# PDK2, Protein-serine/threonine kinase in Macaca fascicularis

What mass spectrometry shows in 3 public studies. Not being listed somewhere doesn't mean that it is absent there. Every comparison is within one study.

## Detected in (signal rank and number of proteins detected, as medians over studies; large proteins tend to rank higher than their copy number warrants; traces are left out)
cerebral cortex — #2100 of 5300 (1 study)
spinal cord — #2500 of 5200 (1 study)
liver — #2900 of 4300 (1 study)

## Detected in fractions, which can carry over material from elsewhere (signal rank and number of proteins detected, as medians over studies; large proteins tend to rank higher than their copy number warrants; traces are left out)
cerebral cortex, synaptosomes — #1500 of 7900 (1 study)